**Homo sapiens MEP1B, Meprin A subunit beta**

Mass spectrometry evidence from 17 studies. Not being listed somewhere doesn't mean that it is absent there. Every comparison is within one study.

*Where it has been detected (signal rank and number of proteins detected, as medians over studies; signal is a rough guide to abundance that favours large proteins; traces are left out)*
- municipal wastewater influent (microbial community with Homo sapiens) | no. 250 of 9000 (1 study)
- gut microbiome (microbial community with Homo sapiens) | no. 140 of 790 (1 study)
- stool | no. 100 of 370 (1 study)
- jejunal mucosa | no. 520 of 6400 (1 study)
- terminal ileum | no. 300 of 1500 (1 study)
- intestine | no. 520 of 2400 (2 studies, 450 to 590)
- ileum | no. 650 of 3500 (1 study)
- feces | no. 280 of 610 (1 study)
- jejunal enterocytes | no. 990 of 6200 (1 study)
- stool microbiome (microbial community with Homo sapiens) | no. 390 of 720 (1 study)
- feces (microbial community with Homo sapiens) | no. 450 of 820 (3 studies, 63 to 700)
- ileal surface epithelium | no. 530 of 1100 (1 study)
- colon organoids | no. 2700 of 7500 (1 study)
- pancreatic neuroendocrine neoplasm | no. 3400 of 7000 (1 study)

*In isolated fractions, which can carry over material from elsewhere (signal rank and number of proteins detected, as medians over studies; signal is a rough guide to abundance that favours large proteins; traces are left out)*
- wastewater, soluble fraction (Homo sapiens with Sus scrofa with Gallus gallus with Bos taurus with Rattus norvegicus with Mus musculus) | no. 89 of 620 (1 study)

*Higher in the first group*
- basal-out suspension culture vs Matrigel culture, both in differentiation medium for 6 days [human jejunal enteroids derived from adult stem cells]: 34× (n=4)
- apical-out suspension culture vs Matrigel culture, both in differentiation medium for 6 days [human jejunal enteroids derived from adult stem cells]: 38× (n=4)
- July vs December sampling [0.2 µm-filtered soluble fraction of 24-h composite wastewater from the inlets of 10 wastewater treatment plants in Catalonia]: 2.3× (n=10)

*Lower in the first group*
- ulcer edge vs paired non-involved tissue [ileal biopsies from patients with Crohn's disease]: 2× (n=8)
- ischemia-reperfusion stage 2 vs normal tissue [human intestine tissue]: 3.4× (n=3)